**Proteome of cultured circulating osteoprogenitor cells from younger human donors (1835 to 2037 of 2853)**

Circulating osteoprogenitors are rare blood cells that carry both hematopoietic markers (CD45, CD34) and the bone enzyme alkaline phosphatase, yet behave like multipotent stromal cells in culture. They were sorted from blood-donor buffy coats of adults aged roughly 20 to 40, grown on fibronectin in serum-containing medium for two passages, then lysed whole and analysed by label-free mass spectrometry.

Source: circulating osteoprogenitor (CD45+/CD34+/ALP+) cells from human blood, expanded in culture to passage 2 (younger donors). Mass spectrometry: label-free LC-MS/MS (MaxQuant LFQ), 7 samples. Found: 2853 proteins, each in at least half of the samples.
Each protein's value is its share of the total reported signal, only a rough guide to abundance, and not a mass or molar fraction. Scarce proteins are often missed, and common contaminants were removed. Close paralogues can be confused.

  Caspase-4 (CASP4) — 42 ppm
  Dedicator of cytokinesis protein 7 (DOCK7) — 42 ppm, seen in 6 of 7
  Thiopurine S-methyltransferase (TPMT) — 41 ppm
  Isoamyl acetate-hydrolyzing esterase 1 homolog (IAH1) — 41 ppm
  Partner of Y14 and mago (PYM1) — 41 ppm
  Haloacid dehalogenase-like hydrolase domain-containing protein 2 (HDHD2) — 41 ppm
  Plasma alpha-L-fucosidase (FUCA2) — 41 ppm
  Nucleoprotein TPR (TPR) — 41 ppm
  SWI/SNF complex subunit SMARCC2 (SMARCC2) — 41 ppm
  G-rich sequence factor 1 (GRSF1) — 41 ppm, seen in 5 of 7
  NADH dehydrogenase [ubiquinone] flavoprotein 1, mitochondrial (NDUFV1) — 41 ppm
  Glycogen [starch] synthase, muscle (GYS1) — 41 ppm
  Zinc finger CCCH-type antiviral protein 1 (ZC3HAV1) — 41 ppm
  PML-RARA-regulated adapter molecule 1 (PRAM1) — 41 ppm
  ATP synthase F(0) complex subunit g, mitochondrial (ATP5MG) — 41 ppm
  TBC1 domain family member 9B (TBC1D9B) — 41 ppm
  Anamorsin (CIAPIN1) — 41 ppm
  Signal transducing adapter molecule 1 (STAM) — 41 ppm
  11-beta-hydroxysteroid dehydrogenase 1 (HSD11B1) — 41 ppm, seen in 4 of 7
  Protein argonaute-1 (AGO1) — 41 ppm
  V-type proton ATPase subunit S1 (ATP6AP1) — 41 ppm
  GTP cyclohydrolase 1 feedback regulatory protein (GCHFR) — 41 ppm, seen in 5 of 7
  High mobility group protein HMG-I/HMG-Y (HMGA1) — 41 ppm, seen in 4 of 7
  Protein mono-ADP-ribosyltransferase PARP4 (PARP4) — 41 ppm
  COMM domain-containing protein 4 (COMMD4) — 41 ppm
  Mitochondrial peptide methionine sulfoxide reductase (MSRA) — 40 ppm
  Chitinase-3-like protein 1 (CHI3L1) — 40 ppm, seen in 5 of 7
  Caspase recruitment domain-containing protein 9 (CARD9) — 40 ppm
  Ubiquitin-like protein ISG15 (ISG15) — 40 ppm, seen in 5 of 7
  Proline-serine-threonine phosphatase-interacting protein 1 (PSTPIP1) — 40 ppm
  Ubiquitin carboxyl-terminal hydrolase 7 (USP7) — 40 ppm
  2'-5'-oligoadenylate synthase 2 (OAS2) — 40 ppm
  Protein arginine N-methyltransferase 5 (PRMT5) — 40 ppm
  Cytoskeleton-associated protein 4 (CKAP4) — 40 ppm, seen in 5 of 7
  Protein phosphatase 1 regulatory subunit 12A (PPP1R12A) — 40 ppm
  Chromobox protein homolog 1 (CBX1) — 40 ppm, seen in 4 of 7
  MAP kinase-activated protein kinase 2 (MAPKAPK2) — 40 ppm, seen in 6 of 7
  Unconventional myosin-Ic (MYO1C) — 40 ppm
  Rho GTPase-activating protein 4 (ARHGAP4) — 40 ppm
  Methyl-CpG-binding domain protein 2 (MBD2) — 40 ppm, seen in 5 of 7
  Core-binding factor subunit beta (CBFB) — 40 ppm, seen in 5 of 7
  Biogenesis of lysosome-related organelles complex 1 subunit 2 (BLOC1S2) — 39 ppm
  Protein mono-ADP-ribosyltransferase PARP12 (PARP12) — 39 ppm
  Catenin delta-1 (CTNND1) — 39 ppm
  Junctional adhesion molecule A (F11R) — 39 ppm
  CD99 antigen (CD99) — 39 ppm, seen in 4 of 7
  Translation initiation factor eIF2B subunit epsilon (EIF2B5) — 39 ppm
  Splicing factor 3B subunit 5 (SF3B5) — 39 ppm, seen in 6 of 7
  Vesicle-associated membrane protein-associated protein B/C (VAPB) — 39 ppm
  Cytosolic Fe-S cluster assembly factor NUBP2 (NUBP2) — 39 ppm
  TIP41-like protein (TIPRL) — 39 ppm, seen in 6 of 7
  Chaperone Ric-8A (RIC8A) — 39 ppm, seen in 6 of 7
  Pinin (PNN) — 39 ppm
  Nuclear pore complex protein Nup133 (NUP133) — 39 ppm
  Translation initiation factor eIF2B subunit gamma (EIF2B3) — 39 ppm
  Vacuolar protein sorting-associated protein 11 homolog (VPS11) — 39 ppm
  Septin-10 (SEPTIN10) — 39 ppm
  RNA-binding motif, single-stranded-interacting protein 1 (RBMS1) — 39 ppm, seen in 6 of 7
  Pre-mRNA-splicing factor SPF27 (BCAS2) — 39 ppm
  Oxysterol-binding protein 1 (OSBP) — 38 ppm
  WD repeat-containing protein 81 (WDR81) — 38 ppm
  Sepiapterin reductase (SPR) — 38 ppm
  Isochorismatase domain-containing protein 1 (ISOC1) — 38 ppm
  Triokinase/FMN cyclase (TKFC) — 38 ppm
  WASH complex subunit 3 (WASHC3) — 38 ppm, seen in 6 of 7
  Prolyl 4-hydroxylase subunit alpha-1 (P4HA1) — 38 ppm
  Epidermal growth factor receptor substrate 15-like 1 (EPS15L1) — 38 ppm
  Phosphatidylinositol 3,4,5-trisphosphate 5-phosphatase 1 (INPP5D) — 38 ppm
  Phosphofurin acidic cluster sorting protein 1 (PACS1) — 38 ppm, seen in 6 of 7
  Nuclear pore complex protein Nup160 (NUP160) — 38 ppm
  Tyrosine-protein kinase Fgr (FGR) — 38 ppm
  5'-AMP-activated protein kinase subunit gamma-1 (PRKAG1) — 38 ppm
  WAS/WASL-interacting protein family member 1 (WIPF1) — 38 ppm
  Nuclear pore complex protein Nup98-Nup96 (NUP98) — 38 ppm
  DDRGK domain-containing protein 1 (DDRGK1) — 38 ppm
  Ubiquitin carboxyl-terminal hydrolase 10 (USP10) — 38 ppm
  Voltage-gated monoatomic cation channel TMEM109 (TMEM109) — 38 ppm, seen in 4 of 7
  NADH dehydrogenase [ubiquinone] iron-sulfur protein 6, mitochondrial (NDUFS6) — 38 ppm, seen in 5 of 7
  Oxysterol-binding protein-related protein 3 (OSBPL3) — 37 ppm, seen in 5 of 7
  Vacuolar protein sorting-associated protein 26C (VPS26C) — 37 ppm
  Retinol dehydrogenase 11 (RDH11) — 37 ppm
  Ectonucleoside triphosphate diphosphohydrolase 1 (ENTPD1) — 37 ppm, seen in 6 of 7
  Di-N-acetylchitobiase (CTBS) — 37 ppm
  Nucleobindin-2 (NUCB2) — 37 ppm
  Serine protease HTRA2, mitochondrial (HTRA2) — 37 ppm, seen in 6 of 7
  Caspase-3 (CASP3) — 37 ppm
  Nuclear pore complex protein Nup155 (NUP155) — 37 ppm
  COMM domain-containing protein 2 (COMMD2) — 37 ppm
  Nucleoporin SEH1 (SEH1L) — 37 ppm
  DnaJ homolog subfamily B member 1 (DNAJB1) — 37 ppm
  Programmed cell death protein 5 (PDCD5) — 37 ppm, seen in 6 of 7
  Synaptosomal-associated protein 29 (SNAP29) — 37 ppm
  Anoctamin-6 (ANO6) — 37 ppm, seen in 6 of 7
  AP-1 complex subunit sigma-1A (AP1S1) — 37 ppm, seen in 6 of 7
  BMP-2-inducible protein kinase (BMP2K) — 37 ppm
  ADP-ribosylation factor GTPase-activating protein 1 (ARFGAP1) — 37 ppm
  Mitochondrial import receptor subunit TOM40 homolog (TOMM40) — 37 ppm
  STE20-like serine/threonine-protein kinase (SLK) — 37 ppm
  NADH dehydrogenase [ubiquinone] iron-sulfur protein 5 (NDUFS5) — 37 ppm, seen in 6 of 7
  Ethylmalonyl-CoA decarboxylase (ECHDC1) — 37 ppm
  Endoribonuclease LACTB2 (LACTB2) — 37 ppm
  Protein FAM91A1 (FAM91A1) — 37 ppm
  Succinate--CoA ligase [ADP-forming] subunit beta, mitochondrial (SUCLA2) — 37 ppm
  Serine/threonine-protein kinase N1 (PKN1) — 36 ppm
  CDC42 small effector protein 2 (CDC42SE2) — 36 ppm, seen in 4 of 7
  Protein sel-1 homolog 1 (SEL1L) — 36 ppm
  NADH dehydrogenase [ubiquinone] iron-sulfur protein 8, mitochondrial (NDUFS8) — 36 ppm, seen in 5 of 7
  WW domain-binding protein 2 (WBP2) — 36 ppm, seen in 6 of 7
  Protein NDRG3 (NDRG3) — 36 ppm
  LIM domain-containing protein 2 (LIMD2) — 36 ppm
  N-acylneuraminate cytidylyltransferase (CMAS) — 36 ppm
  Ribosomal protein S6 kinase alpha-1 (RPS6KA1) — 36 ppm
  Dolichol-phosphate mannosyltransferase subunit 1 (DPM1) — 36 ppm
  Replication protein A 70 kDa DNA-binding subunit (RPA1) — 36 ppm
  Nuclear pore complex protein Nup93 (NUP93) — 36 ppm
  BUB3-interacting and GLEBS motif-containing protein ZNF207 (ZNF207) — 36 ppm
  Protein NipSnap homolog 1 (NIPSNAP1) — 36 ppm, seen in 4 of 7
  Phosphatidylinositol 3-kinase regulatory subunit alpha (PIK3R1) — 36 ppm
  Mannose-1-phosphate guanylyltransferase regulatory subunit alpha (GMPPA) — 36 ppm
  Sialic acid-binding Ig-like lectin 9 (SIGLEC9) — 36 ppm, seen in 6 of 7
  Adenosine 5'-monophosphoramidase HINT3 (HINT3) — 36 ppm
  TYRO protein tyrosine kinase-binding protein (TYROBP) — 36 ppm
  ATP synthase F(0) complex subunit k, mitochondrial (ATP5MK) — 36 ppm
  Proteasome subunit beta type-5 (PSMB5) — 36 ppm, seen in 5 of 7
  Mitofusin-2 (MFN2) — 36 ppm
  Thimet oligopeptidase (THOP1) — 35 ppm, seen in 6 of 7
  Bcl-2-like protein 13 (BCL2L13) — 35 ppm
  Protein numb homolog (NUMB) — 35 ppm
  Band 4.1-like protein 2 (EPB41L2) — 35 ppm
  WD40 repeat-containing protein SMU1 (SMU1) — 35 ppm
  Ras-related protein Rab-9A (RAB9A) — 35 ppm
  Phosphatidylinositol 3,4,5-trisphosphate-dependent Rac exchanger 1 protein (PREX1) — 35 ppm
  GMP synthase [glutamine-hydrolyzing] (GMPS) — 35 ppm
  Nuclear cap-binding protein subunit 1 (NCBP1) — 35 ppm
  E3 ubiquitin-protein ligase HECTD3 (HECTD3) — 35 ppm
  Isochorismatase domain-containing protein 2 (ISOC2) — 35 ppm
  Calcineurin B homologous protein 1 (CHP1) — 35 ppm
  Titin (TTN) — 35 ppm, seen in 4 of 7
  Syntaxin-6 (STX6) — 35 ppm, seen in 4 of 7
  Girdin (CCDC88A) — 35 ppm
  CUGBP Elav-like family member 1 (CELF1) — 35 ppm
  Polyadenylate-binding protein-interacting protein 1 (PAIP1) — 35 ppm
  Cysteine--tRNA ligase, cytoplasmic (CARS1) — 35 ppm
  Serine/threonine-protein phosphatase 4 catalytic subunit (PPP4C) — 35 ppm
  N-acetylgalactosamine-6-sulfatase (GALNS) — 35 ppm, seen in 6 of 7
  Selenide, water dikinase 1 (SEPHS1) — 35 ppm
  DmX-like protein 2 (DMXL2) — 35 ppm
  Nucleolar protein 58 (NOP58) — 35 ppm
  SRA stem-loop-interacting RNA-binding protein, mitochondrial (SLIRP) — 35 ppm, seen in 5 of 7
  Small glutamine-rich tetratricopeptide repeat-containing protein alpha (SGTA) — 35 ppm
  Eukaryotic translation initiation factor 1b (EIF1B) — 35 ppm, seen in 4 of 7
  GrpE protein homolog 1, mitochondrial (GRPEL1) — 35 ppm, seen in 6 of 7
  H/ACA ribonucleoprotein complex subunit DKC1 (DKC1) — 35 ppm
  Phosphatidylinositol 4-kinase alpha (PI4KA) — 34 ppm
  NAD(P) transhydrogenase, mitochondrial (NNT) — 34 ppm
  Ras-related protein Ral-B (RALB) — 34 ppm
  Regulation of nuclear pre-mRNA domain-containing protein 1B (RPRD1B) — 34 ppm
  Dynactin subunit 4 (DCTN4) — 34 ppm
  Endothelial differentiation-related factor 1 (EDF1) — 34 ppm
  Bis(5'-nucleosyl)-tetraphosphatase [asymmetrical] (NUDT2) — 34 ppm, seen in 6 of 7
  Neutral amino acid transporter A (SLC1A4) — 34 ppm, seen in 4 of 7
  Peptidyl-prolyl cis-trans isomerase H (PPIH) — 34 ppm
  Endoplasmic reticulum aminopeptidase 2 (ERAP2) — 34 ppm, seen in 6 of 7
  BPTF-associated chromatin complex component 1 (BACC1) — 34 ppm
  Vacuolar protein sorting-associated protein 26B (VPS26B) — 34 ppm
  Ubiquitin conjugation factor E4 A (UBE4A) — 34 ppm
  Nuclear factor NF-kappa-B p100 subunit (NFKB2) — 34 ppm
  Nuclear autoantigenic sperm protein (NASP) — 33 ppm
  GTP-binding protein Rheb (RHEB) — 33 ppm
  GRB10-interacting GYF protein 2 (GIGYF2) — 33 ppm
  Short-chain specific acyl-CoA dehydrogenase, mitochondrial (ACADS) — 33 ppm
  Protein mono-ADP-ribosyltransferase PARP14 (PARP14) — 33 ppm
  1-phosphatidylinositol 4,5-bisphosphate phosphodiesterase beta-2 (PLCB2) — 33 ppm
  Migration and invasion enhancer 1 (MIEN1) — 33 ppm
  Casein kinase II subunit alpha' (CSNK2A2) — 33 ppm
  Protein unc-45 homolog A (UNC45A) — 33 ppm
  GMP reductase 2 (GMPR2) — 33 ppm
  Insulin-degrading enzyme (IDE) — 33 ppm
  Vacuolar protein sorting-associated protein 45 (VPS45) — 33 ppm
  Golgi SNAP receptor complex member 2 (GOSR2) — 33 ppm
  Peptidyl-prolyl cis-trans isomerase D (PPID) — 33 ppm
  DNA dC->dU-editing enzyme APOBEC-3G (APOBEC3G) — 33 ppm, seen in 5 of 7
  c-Myc-binding protein (MYCBP) — 33 ppm, seen in 5 of 7
  Matrix metalloproteinase-14 (MMP14) — 33 ppm
  Trafficking protein particle complex subunit 6B (TRAPPC6B) — 33 ppm, seen in 6 of 7
  GDH/6PGL endoplasmic bifunctional protein (H6PD) — 33 ppm
  YTH domain-containing family protein 3 (YTHDF3) — 33 ppm
  Echinoderm microtubule-associated protein-like 2 (EML2) — 33 ppm
  Nucleoporin Nup37 (NUP37) — 33 ppm
  Adenylate kinase isoenzyme 1 (AK1) — 33 ppm, seen in 6 of 7
  Interferon regulatory factor 8 (IRF8) — 33 ppm, seen in 6 of 7
  COP9 signalosome complex subunit 6 (COPS6) — 33 ppm
  COP9 signalosome complex subunit 8 (COPS8) — 33 ppm
  Nicotinamide/nicotinic acid mononucleotide adenylyltransferase 1 (NMNAT1) — 33 ppm, seen in 6 of 7
  Golgi SNAP receptor complex member 1 (GOSR1) — 33 ppm
  Saccharopine dehydrogenase-like oxidoreductase (SCCPDH) — 33 ppm
  Delta(14)-sterol reductase LBR (LBR) — 33 ppm, seen in 5 of 7
  Proteasome adapter and scaffold protein ECM29 (ECPAS) — 33 ppm
  Torsin-1A (TOR1A) — 32 ppm
  Tensin-1 (TNS1) — 32 ppm
  Calcium homeostasis endoplasmic reticulum protein (CHERP) — 32 ppm
  mRNA export factor RAE1 (RAE1) — 32 ppm, seen in 6 of 7
  Methionine aminopeptidase 1 (METAP1) — 32 ppm